I79_015434 Protein SOLO in Cricetulus griseus

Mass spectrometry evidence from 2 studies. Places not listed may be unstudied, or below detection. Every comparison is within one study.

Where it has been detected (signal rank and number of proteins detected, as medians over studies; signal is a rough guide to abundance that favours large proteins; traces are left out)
- CHO-K1 cells [#2000 of 5000 (2 studies, 1100 to 3000)]
- CHO-K1GS cells [#2400 of 4700 (1 study)]

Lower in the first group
- stationary phase (168 h) vs exponential growth phase (96 h) [non-antibody-producing CHO-K1GS cells grown in shake-flask culture]: 1.9x (n=4)